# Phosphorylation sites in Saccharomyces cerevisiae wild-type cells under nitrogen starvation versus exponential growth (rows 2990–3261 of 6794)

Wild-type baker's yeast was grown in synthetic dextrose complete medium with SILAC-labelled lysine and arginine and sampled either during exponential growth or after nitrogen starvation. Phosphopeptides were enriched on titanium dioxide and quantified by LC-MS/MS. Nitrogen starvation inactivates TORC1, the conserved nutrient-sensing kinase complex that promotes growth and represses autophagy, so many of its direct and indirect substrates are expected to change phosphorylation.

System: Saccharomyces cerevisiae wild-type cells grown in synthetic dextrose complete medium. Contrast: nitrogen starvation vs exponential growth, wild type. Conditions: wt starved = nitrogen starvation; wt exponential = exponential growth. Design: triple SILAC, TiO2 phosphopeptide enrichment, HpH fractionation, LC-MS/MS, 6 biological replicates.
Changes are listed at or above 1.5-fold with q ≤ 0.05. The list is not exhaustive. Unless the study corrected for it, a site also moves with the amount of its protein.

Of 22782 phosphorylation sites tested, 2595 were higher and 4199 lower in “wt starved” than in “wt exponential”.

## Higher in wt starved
Gene	Site	Accession	Protein name	Factor	Replicates agreeing	q
EFT1	T36	P32324	Elongation factor 2	1.9x	2/2	0.006
NUT1	S262	P53114	Mediator of RNA polymerase II transcription subunit 5	1.9x	5/5	0.002
IRS4	S4	P36115	Increased rDNA silencing protein 4	1.9x	5/5	8e-06
GIT1	S511	P25346	Glycerophosphoinositol transporter 1	1.9x	5/5	0.004
PUP2	S6	P32379	Proteasome subunit alpha type-5	1.9x	2/2	0.006
NSG2	S49	P53898	Protein NSG2	1.9x	6/6	1e-06
DRS2	S1346	P39524	Phospholipid-transporting ATPase DRS2	1.9x	2/2	0.006
UBX7	S399	P38349	UBX domain-containing protein 7	1.9x	6/6	2e-05
MSO1	S111	P53604	Protein MSO1	1.9x	6/6	8e-05
TFG1	T673	P41895	Transcription initiation factor IIF subunit alpha	1.9x	6/6	1e-06
ABP1	T526	P15891	Actin-binding protein	1.8x	4/4	0.0008
DNF3	S903	Q12674	Probable phospholipid-transporting ATPase DNF3	1.8x	6/6	1e-06
CRP1	S444	P38845	Cruciform DNA-recognizing protein 1	1.8x	6/6	0.008
KRE6	S81 and/or S84	P32486	Beta-glucan synthesis-associated protein KRE6	1.8x	5/5	0.0004
PIL1	S6	P53252	Sphingolipid long chain base-responsive protein PIL1	1.8x	5/5	0.0007
FPK1	T388	P53739	Flippase kinase 1	1.8x	4/4	7e-05
SLM2	S47	P53955	Phosphatidylinositol 4,5-bisphosphate-binding protein SLM2	1.8x	5/5	0.0008
MKS1	S217	P34072	Negative regulator of RAS-cAMP pathway	1.8x	6/6	1e-05
RAS2	S235	P01120	Ras-like protein 2	1.8x	6/6	0.002
DUF1	S649	Q99247	DUB-associated factor 1	1.8x	4/4	0.0001
BAS1	S685	P22035	Myb-like DNA-binding protein BAS1	1.8x	2/2	0.006
ESC1	T1074	Q03661	Silent chromatin protein ESC1	1.8x	6/6	0.0008
TDA11	S278	P38854	Topoisomerase I damage affected protein 11	1.8x	3/3	0.0007
EIS1	S139	Q05050	Eisosome protein 1	1.8x	6/6	8e-06
SRO9	S90	P25567	RNA-binding protein SRO9	1.8x	6/6	2e-05
PKH2	S595	Q12236	Serine/threonine-protein kinase PKH2	1.8x	6/6	0.001
PKH2	S8	Q12236	Serine/threonine-protein kinase PKH2	1.8x	6/6	3e-05
BIT61	S71	P47041	Target of rapamycin complex 2 subunit BIT61	1.8x	2/2	0.006
DFM1	S312	Q12743	DER1-like family member protein 1	1.8x	6/6	0.0001
CET1	T69	O13297	mRNA-capping enzyme subunit beta	1.8x	2/2	0.006
SCS7	T8	Q03529	Ceramide very long chain fatty acid hydroxylase SCS7	1.8x	2/2	0.006
RPL29	S31	P05747	Large ribosomal subunit protein eL29	1.8x	2/2	0.006
BDH2	S408	P39713	Probable diacetyl reductase [(R)-acetoin forming] 2	1.8x	5/5	0.0007
SDS24	S524	P38314	Protein SDS24	1.8x	6/6	2e-06
PRP24	S19	P49960	U4/U6 snRNA-associated-splicing factor PRP24	1.8x	6/6	5e-06
YBR197C	S79	P38306	Uncharacterized protein YBR197C	1.8x	5/5	0.004
MAP2	S40	P38174	Methionine aminopeptidase 2	1.8x	2/2	0.006
IGO1	S7	P53897	mRNA stability protein IGO1	1.8x	5/6	0.006
BCK2	S382	P33306	Protein BCK2	1.8x	3/3	0.001
POG1	S312	P40473	Transcriptional activator POG1	1.8x	6/6	1e-05
RTS3	S50	P53289	Protein phosphatase type 2A regulatory subunit RTS3	1.8x	6/6	1e-05
YDL206W	S482	Q12424	Putative cation exchanger YDL206W	1.8x	5/5	0.008
EIS1	S495	Q05050	Eisosome protein 1	1.8x	2/2	0.007
RPL37B	S41	P51402	Large ribosomal subunit protein eL37B	1.8x	4/4	0.01
DNF2	S1532	Q12675	Phospholipid-transporting ATPase DNF2	1.8x	6/6	5e-05
EAF3	S176	Q12432	Chromatin modification-related protein EAF3	1.8x	4/4	0.002
FHL1	T165	P39521	Pre-rRNA-processing protein FHL1	1.8x	6/6	1e-05
RHB1	S11	P25378	GTP-binding protein RHB1	1.8x	3/3	0.0006
YGR130C	S616	P53278	Uncharacterized protein YGR130C	1.8x	5/5	0.0005
DNF3	S1593	Q12674	Probable phospholipid-transporting ATPase DNF3	1.8x	5/5	0.003
NIS1	S264	P53939	Protein NIS1	1.8x	6/6	0.0003
HXK1	S293	P04806	Hexokinase-1	1.8x	4/4	0.0005
ECM3	S300	Q99252	Protein ECM3	1.8x	3/3	0.02
HBT1	S1036	Q07653	Protein HBT1	1.8x	6/6	1e-05
MPS2	T147	P53159	Monopolar spindle protein 2	1.8x	6/6	2e-05
YML020W	S12	Q03722	Uncharacterized protein YML020W	1.8x	3/3	0.02
SYH1	S312	Q02875	SMY2 homolog 2	1.8x	2/2	0.006
RIM101	S329	P33400	pH-response transcription factor pacC/RIM101	1.8x	4/4	0.0008
DCP1	S112	Q12517	mRNA-decapping enzyme subunit 1	1.8x	4/4	0.0003
DNF3	S896	Q12674	Probable phospholipid-transporting ATPase DNF3	1.8x	4/4	0.0003
ASK10	S1021	P48361	Activator of SKN7 protein 10	1.8x	6/6	2e-06
RDR1	S3	Q08904	Protein RDR1	1.8x	6/6	5e-06
MSS4	S272	P38994	Phosphatidylinositol 4-phosphate 5-kinase MSS4	1.8x	6/6	2e-06
RTS3	T48	P53289	Protein phosphatase type 2A regulatory subunit RTS3	1.8x	5/5	0.006
NOT5	S271	Q12514	General negative regulator of transcription subunit 5	1.8x	4/4	0.001
TCB3	S1346	Q03640	Tricalbin-3	1.8x	6/6	0.0002
IES2	T207	P40154	Ino eighty subunit 2	1.8x	2/2	0.006
LYS14	S11	P40971	Lysine biosynthesis regulatory protein LYS14	1.8x	6/6	9e-06
CHZ1	S25	P40019	Histone H2A.Z-specific chaperone CHZ1	1.8x	6/6	3e-05
YER079W	S178	P40052	Uncharacterized protein YER079W	1.8x	4/4	0.005
MCM4	S122	P30665	DNA replication licensing factor MCM4	1.8x	6/6	1e-05
ACC1	S2	Q00955	Acetyl-CoA carboxylase	1.8x	6/6	2e-06
BDF1	S621	P35817	Bromodomain-containing factor 1	1.8x	3/3	0.03
HSP104	S562	P31539	Heat shock protein 104	1.8x	2/2	0.006
ASH1	T450	P34233	Transcriptional regulatory protein ASH1	1.8x	6/6	2e-06
NNK1	S193	P36003	Nitrogen network kinase 1	1.8x	5/5	8e-05
NSG2	S74	P53898	Protein NSG2	1.8x	6/6	2e-06
SEG1	S473	Q04279	Eisosome protein SEG1	1.8x	6/6	0.009
PTK2	S774	P47116	Serine/threonine-protein kinase PTK2/STK2	1.8x	6/6	5e-05
HRD1	S453	Q08109	ERAD-associated E3 ubiquitin-protein ligase HRD1	1.8x	6/6	2e-06
SEC2	S179	P17065	Rab guanine nucleotide exchange factor SEC2	1.8x	3/3	0.009
UBP13	S261	P38187	Ubiquitin carboxyl-terminal hydrolase 13	1.8x	6/6	0.0005
TOP2	T1309	P06786	DNA topoisomerase 2	1.8x	5/5	0.003
SND1	S564	Q04007	SRP-independent targeting protein 1	1.8x	2/2	0.006
CRZ1	S409	P53968	Transcriptional regulator CRZ1	1.8x	6/6	0.006
PRK1	S533	P40494	Actin-regulating kinase PRK1	1.8x	6/6	2e-06
PAM1	S751	P37304	Protein PAM1	1.8x	4/4	0.0005
FMP45	S290	Q07651	SUR7 family protein FMP45	1.8x	4/4	0.0003
MKS1	S558	P34072	Negative regulator of RAS-cAMP pathway	1.8x	6/6	6e-06
VPS13	S1695	Q07878	Intermembrane lipid transfer protein VPS13	1.8x	3/3	0.005
BUD3	T1454	P25558	Bud site selection protein 3	1.8x	2/2	0.006
MON1	S176	P53129	Vacuolar fusion protein MON1	1.8x	3/3	0.003
ACT1	T203	P60010	Actin	1.8x	5/5	0.03
RSC9	S6	Q03124	Chromatin structure-remodeling complex subunit RSC9	1.8x	3/3	0.002
EIS1	T138	Q05050	Eisosome protein 1	1.8x	6/6	8e-06
HMS1	S218	Q12398	Probable transcription factor HMS1	1.8x	2/2	0.006
DDR48	S288	P18899	Stress protein DDR48	1.8x	3/3	0.003
UIP4	S146	Q08926	ULP1-interacting protein 4	1.8x	5/5	0.01
SRC1	T394	Q03707	Inner nuclear membrane protein SRC1	1.8x	6/6	6e-06
HBT1	S303	Q07653	Protein HBT1	1.8x	6/6	0.003
AVO2	S350	Q04749	Target of rapamycin complex 2 subunit AVO2	1.8x	5/5	0.0003
SEG1	S669	Q04279	Eisosome protein SEG1	1.8x	3/3	0.0007
RRB1	S5	Q04225	Ribosome assembly protein RRB1	1.8x	6/6	5e-06
YNL234W	S96	P53857	Uncharacterized globin-like protein YNL234W	1.8x	6/6	0.03
DGR2	T25	P32330	2-deoxy-glucose resistant protein 2	1.8x	4/4	0.0009
DNF3	T895	Q12674	Probable phospholipid-transporting ATPase DNF3	1.8x	5/5	4e-05
SIS2	S8	P36024	Phosphopantothenoylcysteine decarboxylase subunit SIS2	1.8x	2/2	0.006
TOP2	T1314	P06786	DNA topoisomerase 2	1.8x	6/6	2e-06
BOP3	S321	P53958	Protein BOP3	1.8x	6/6	0.0001
TSL1	S53	P38427	Trehalose synthase complex regulatory subunit TSL1	1.8x	6/6	2e-06
FLC2	S760	P39719	Flavin carrier protein 2	1.8x	2/2	0.006
ICS2	S41	P38284	Increased copper sensitivity protein 2	1.8x	6/6	2e-06
SGF73	T202	P53165	SAGA complex subunit SGF73	1.8x	6/6	4e-05
CDC15	T564	P27636	Cell division control protein 15	1.8x	4/4	9e-05
RGT1	S283	P32862	Glucose transport transcription regulator RGT1	1.8x	5/6	0.02
SSH4	S90	P32343	Protein SSH4	1.8x	5/5	0.0001
YNR014W	S104	P53719	Uncharacterized protein YNR014W	1.8x	4/4	8e-05
URA5	S95	P13298	Orotate phosphoribosyltransferase 1	1.8x	3/3	0.0007
RPL39	T31	P04650	Large ribosomal subunit protein eL39	1.8x	3/3	0.004
PAT1	S246	P25644	Deadenylation-dependent mRNA-decapping factor PAT1	1.8x	4/4	0.0003
WHI4	S274	Q07655	Protein WHI4	1.8x	6/6	3e-06
RLF2	S123	Q12495	Chromatin assembly factor 1 subunit A	1.8x	3/3	0.001
EXP1	S83	Q07541	ER export of PMA1 protein 1	1.8x	6/6	6e-05
NOT5	S234	Q12514	General negative regulator of transcription subunit 5	1.8x	4/4	0.04
ARN1	S6	P38731	Siderophore iron transporter ARN1	1.8x	6/6	0.02
TOP2	S2	P06786	DNA topoisomerase 2	1.8x	4/4	0.002
SCS2	T204	P40075	Vesicle-associated membrane protein-associated protein SCS2	1.8x	6/6	7e-06
STH1	S1045	P32597	Nuclear protein STH1/NPS1	1.8x	6/6	9e-06
RAP1	S731	P11938	DNA-binding protein RAP1	1.8x	4/4	0.03
RIM8	S500	P53179	pH-response regulator protein palF/RIM8	1.8x	5/5	0.002
CHA4	S164 and/or S166	P43634	Activatory protein CHA4	1.8x	6/6	3e-06
ARK1	S569	P53974	Actin-regulating kinase 1	1.8x	5/5	4e-05
GGA1	S394	Q06336	ADP-ribosylation factor-binding protein GGA1	1.8x	3/3	0.0007
MSC3	S46	Q05812	Meiotic sister-chromatid recombination protein 3	1.8x	6/6	4e-06
DNF2	S1585	Q12675	Phospholipid-transporting ATPase DNF2	1.8x	6/6	2e-06
SFH1	S410	Q06168	Chromatin structure-remodeling complex subunit SFH1	1.8x	3/3	0.004

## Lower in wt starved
Gene	Site	Accession	Name	Factor	Replicates agreeing	q
SVL3	T694	Q03088	Styryl dye vacuolar localization protein 3	2.5x	4/4	7e-05
VPS72	S538	Q03388	Vacuolar protein sorting-associated protein 72	2.4x	5/5	0.002
PZF1	S31	P39933	Transcription factor IIIA	2.4x	6/6	2e-06
RGA2	T264	Q06407	Rho-type GTPase-activating protein 2	2.4x	4/4	6e-05
HIF1	S375	Q12373	HAT1-interacting factor 1	2.4x	6/6	0.001
MPS1	T294	P54199	Serine/threonine-protein kinase MPS1	2.4x	3/3	0.0009
KEL1	T465	P38853	Kelch repeat-containing protein 1	2.4x	6/6	8e-05
PSD2	T104	P53037	Phosphatidylserine decarboxylase proenzyme 2	2.4x	2/2	0.003
PZF1	S34	P39933	Transcription factor IIIA	2.4x	2/2	0.005
NPR1	S353	P22211	Nitrogen permease reactivator protein	2.4x	5/6	0.03
NDD1	S527	Q08887	Nuclear division defective protein 1	2.4x	6/6	1e-06
PAN1	S938	P32521	Actin cytoskeleton-regulatory complex protein PAN1	2.4x	2/2	0.003
MSA2	S157	P36157	Putative transcriptional activator MSA2	2.4x	6/6	1e-05
SPO12	S125	P17123	Sporulation-specific protein 12	2.4x	6/6	5e-07
LAM5	S103	P43560	Membrane-anchored lipid-binding protein LAM5	2.4x	6/6	4e-07
SND1	S674	Q04007	SRP-independent targeting protein 1	2.4x	6/6	5e-06
SEC18	S470	P18759	Vesicular-fusion protein SEC18	2.4x	5/5	8e-05
ESC1	T1628	Q03661	Silent chromatin protein ESC1	2.4x	3/3	0.0003
GCN2	S569	P15442	eIF-2-alpha kinase GCN2	2.4x	6/6	4e-07
DIG2	T82	Q03373	Down-regulator of invasive growth 2	2.4x	2/2	0.003
KSP1	S416	P38691	Serine/threonine-protein kinase KSP1	2.4x	6/6	9e-06
ACO1	S391	P19414	Aconitate hydratase, mitochondrial	2.4x	5/5	0.01
TOP1	S15	P04786	DNA topoisomerase 1	2.4x	5/6	0.01
SAC6	T103	P32599	Fimbrin	2.4x	6/6	2e-05
SMY1	S616	P32364	Kinesin-related protein SMY1	2.4x	3/3	0.002
APL5	T702	Q08951	AP-3 complex subunit delta	2.4x	6/6	3e-05
OSH3	S91	P38713	Oxysterol-binding protein homolog 3	2.4x	2/2	0.003
PHD1	S165	P36093	Putative transcription factor PHD1	2.4x	6/6	4e-07
RMD1	S47	Q03441	Sporulation protein RMD1	2.4x	4/4	0.01
RDH54	S85	P38086	DNA repair and recombination protein RDH54	2.4x	6/6	8e-05
TPO3	S55	Q06451	Polyamine transporter 3	2.4x	6/6	7e-07
KCS1	S267	Q12494	Inositol hexakisphosphate kinase 1	2.4x	4/4	0.002
ABF2	S132	Q02486	ARS-binding factor 2, mitochondrial	2.4x	5/5	0.0002
SIS2	S47	P36024	Phosphopantothenoylcysteine decarboxylase subunit SIS2	2.4x	6/6	1e-06
STE3	S439	P06783	Pheromone a factor receptor	2.4x	6/6	3e-06
CAF120	S718 and/or S721	P53836	CCR4-NOT transcriptional complex subunit CAF120	2.4x	3/3	0.006
NTH2	T88	P35172	Probable trehalase	2.4x	2/2	0.003
MIF2	T134	P35201	Inner kinetochore subunit MIF2	2.4x	2/2	0.003
LOC1	S24	P43586	60S ribosomal subunit assembly/export protein LOC1	2.4x	6/6	5e-07
BUD4	S494	P47136	Bud site selection protein 4	2.4x	6/6	4e-06
DOT6	S580	P40059	Transcriptional regulatory protein DOT6	2.4x	6/6	1e-06
FYV8	S458	P46949	Protein FYV8	2.4x	5/5	0.02
PDR5	S54	P33302	Pleiotropic ABC efflux transporter of multiple drugs	2.4x	6/6	4e-07
ROM2	T215	P51862	RHO1 GDP-GTP exchange protein 2	2.4x	3/3	0.0007
SND1	S684	Q04007	SRP-independent targeting protein 1	2.4x	6/6	0.001
SKG6	T232	P32900	Protein SKG6	2.4x	6/6	4e-05
CRP1	T446	P38845	Cruciform DNA-recognizing protein 1	2.4x	4/4	0.01
UTP14	S726	Q04500	U3 small nucleolar RNA-associated protein 14	2.4x	5/5	3e-05
RNT1	S453	Q02555	Ribonuclease 3	2.4x	6/6	3e-06
PLM2	S78	Q04383	Protein PLM2	2.4x	2/2	0.003
PXL1	S85	P36166	Paxillin-like protein 1	2.4x	6/6	3e-06
SKG6	S229	P32900	Protein SKG6	2.4x	6/6	4e-07
FOL1	S286	P53848	Folic acid synthesis protein FOL1	2.4x	6/6	3e-06
KRE33	S1010	P53914	RNA cytidine acetyltransferase	2.4x	6/6	6e-06
SIP1	S643	P32578	SNF1 protein kinase subunit beta-1	2.4x	6/6	8e-07
CTR9	S1046	P89105	RNA polymerase-associated protein CTR9	2.4x	2/2	0.003
BRE4	S28	Q07660	Protein BRE4	2.4x	2/2	0.003
GPD2	S72	P41911	Glycerol-3-phosphate dehydrogenase [NAD(+)] 2, mitochondrial	2.4x	6/6	7e-07
YAT2	S809 and/or S813	P40017	Carnitine O-acetyltransferase YAT2	2.4x	2/2	0.009
CDC15	S311	P27636	Cell division control protein 15	2.4x	3/3	0.0007
PHO4	S243	P07270	Phosphate system positive regulatory protein PHO4	2.4x	6/6	6e-06
PIB2	S174	P53191	Glutamine sensor PIB2	2.4x	6/6	4e-07
YLR257W	S66	Q06146	Uncharacterized protein YLR257W	2.4x	6/6	4e-07
BUD4	S119	P47136	Bud site selection protein 4	2.4x	6/6	4e-07
YLR271W	S210	Q06152	Uncharacterized protein YLR271W	2.4x	2/2	0.02
MIA40	S103	P36046	Mitochondrial intermembrane space import and assembly protein 40	2.4x	2/2	0.04
REG1	S490	Q00816	Resistance to glucose repression protein 1	2.4x	6/6	6e-07
SWI6	T182	P09959	Regulatory protein SWI6	2.4x	3/3	0.01
MIX17	S23	Q03667	Mitochondrial intermembrane space cysteine motif-containing protein MIX17	2.4x	6/6	4e-07
NHA1	S523	Q99271	Na(+)/H(+) antiporter	2.4x	5/5	0.02
RQC1	S33	Q05468	Ribosome quality control complex subunit 1	2.4x	2/2	0.003
SPP41	T49	P38904	Protein SPP41	2.4x	3/3	0.001
CAT8	S203	P39113	Regulatory protein CAT8	2.4x	2/2	0.003
ZRT3	S178	P34240	Zinc-regulated transporter 3	2.4x	6/6	4e-06
PDS1	S121	P40316	Securin	2.4x	6/6	2e-06
MKT1	T123	P40850	Post-transcriptional regulator MKT1	2.4x	5/5	5e-05
EDC1	S130	P53080	Enhancer of mRNA-decapping protein 1	2.4x	3/3	0.04
MSN2	S625	P33748	Zinc finger protein MSN2	2.4x	6/6	4e-06
OM45	T207	P16547	Mitochondrial outer membrane protein OM45	2.4x	6/6	2e-06
BUD8	T388	P41698	Bud site selection protein 8	2.4x	6/6	2e-06
MET30	S10	P39014	F-box protein MET30	2.4x	5/5	9e-05
TIM11	S90	P81449	ATP synthase subunit e, mitochondrial	2.4x	6/6	6e-05
SAK1	S41	P38990	SNF1-activating kinase 1	2.4x	6/6	6e-07
PMD1	T809	P32634	Negative regulator of sporulation PMD1	2.4x	6/6	3e-06
YOL036W	T573	Q08206	Uncharacterized protein YOL036W	2.4x	5/5	1e-05
MSA1	S167	Q08471	G1-specific transcription factors activator MSA1	2.4x	6/6	1e-06
DPH1	S44	P40487	2-(3-amino-3-carboxypropyl)histidine synthase subunit 1	2.4x	6/6	0.005
SIP1	S302	P32578	SNF1 protein kinase subunit beta-1	2.4x	6/6	0.0008
RRP36	S50	Q12481	rRNA biogenesis protein RRP36	2.4x	6/6	5e-07
ACC1	S5	Q00955	Acetyl-CoA carboxylase	2.4x	6/6	4e-06
MSB1	S776	P21339	Morphogenesis-related protein MSB1	2.4x	6/6	1e-06
STE20	T512	Q03497	Serine/threonine-protein kinase STE20	2.4x	6/6	2e-06
MRP8	S13	P35719	Uncharacterized protein MRP8	2.4x	5/5	0.006
BDF2	S271	Q07442	Bromodomain-containing factor 2	2.4x	6/6	3e-06
CAF120	S529	P53836	CCR4-NOT transcriptional complex subunit CAF120	2.4x	3/3	0.002
REG1	S898	Q00816	Resistance to glucose repression protein 1	2.4x	6/6	4e-05
BCK1	S129	Q01389	Serine/threonine-protein kinase BCK1/SLK1/SSP31	2.4x	4/4	0.007
LDB19	T607	Q12502	Protein LDB19	2.4x	5/5	0.0002
RLM1	S377	Q12224	Transcription factor RLM1	2.4x	6/6	9e-05
VHC1	S870	P38329	Vacuolar cation-chloride cotransporter 1	2.4x	6/6	4e-07
TCO89	S559	Q08921	Target of rapamycin complex 1 subunit TCO89	2.4x	2/2	0.003
YSP2	S13	Q06681	Membrane-anchored lipid-binding protein YSP2	2.4x	6/6	7e-07
SYH1	S638	Q02875	SMY2 homolog 2	2.4x	6/6	4e-07
DAM1	T48	P53267	DASH complex subunit DAM1	2.4x	2/2	0.003
PUF3	S188	Q07807	mRNA-binding protein PUF3	2.4x	3/3	0.003
PDS1	S98	P40316	Securin	2.4x	6/6	5e-07
SWI6	S547	P09959	Regulatory protein SWI6	2.4x	6/6	9e-06
MSG5	S126	P38590	Tyrosine-protein phosphatase MSG5	2.4x	3/3	0.006
STE5	T267	P32917	Protein STE5	2.4x	6/6	1e-06
CCR4	T282	P31384	CCR4-Not complex 3'-5'-exoribonuclease subunit Ccr4	2.4x	6/6	9e-06
NTE1	S680	Q04958	Lysophospholipase NTE1	2.4x	2/2	0.003
AIM45	S76	Q12480	Probable electron transfer flavoprotein subunit alpha, mitochondrial	2.4x	6/6	9e-07
REX4	S93	Q08237	RNA exonuclease 4	2.4x	6/6	3e-06
GZF3	S473	P42944	Protein GZF3	2.4x	6/6	0.0001
XRN1	T1269	P22147	5'-3' exoribonuclease 1	2.4x	3/3	0.003
FIR1	S378	P40020	Factor interacting with REF2	2.4x	5/6	0.03
SHS1	T539	Q07657	Seventh homolog of septin 1	2.4x	6/6	4e-07
LAM4	S461	P38800	Membrane-anchored lipid-binding protein LAM4	2.4x	4/4	0.001
SCH9	S469	P11792	Serine/threonine-protein kinase SCH9	2.4x	2/2	0.004
VHS2	S202	P40463	Protein VHS2	2.4x	4/4	8e-05
YMR102C	S791	Q03177	WD repeat-containing protein YMR102C	2.4x	2/2	0.004
KRE6	S90	P32486	Beta-glucan synthesis-associated protein KRE6	2.4x	2/2	0.006
RRS1	S138	Q08746	Regulator of ribosome biosynthesis	2.4x	3/3	0.001
PSK1	S255	P31374	Serine/threonine-protein kinase PSK1	2.4x	6/6	4e-07
STU1	S741	P38198	Protein STU1	2.4x	6/6	1e-05
GDS1	S362	P41913	Protein GDS1	2.4x	6/6	0.0005
SPC105	T235	P53148	Outer kinetochore KNL1 complex subunit SPC105	2.4x	2/2	0.004
TAT1	S18	P38085	Valine/tyrosine/tryptophan amino-acid permease 1	2.4x	5/6	0.04
MCM3	S801	P24279	DNA replication licensing factor MCM3	2.4x	6/6	0.0003
MRD1	S225	Q06106	Multiple RNA-binding domain-containing protein 1	2.4x	4/4	0.001
SPP41	S1030	P38904	Protein SPP41	2.4x	5/5	1e-05
SNX3	S7	Q08826	Sorting nexin-3	2.4x	6/6	0.002
MTC5	T929	Q03897	Maintenance of telomere capping protein 5	2.3x	6/6	2e-05
MMF1	T19	P40185	Protein MMF1, mitochondrial	2.3x	6/6	5e-05
NUG1	S462	P40010	Nuclear GTP-binding protein NUG1	2.3x	5/5	4e-06
SOK1	S77	P40317	Protein SOK1	2.3x	4/4	0.0006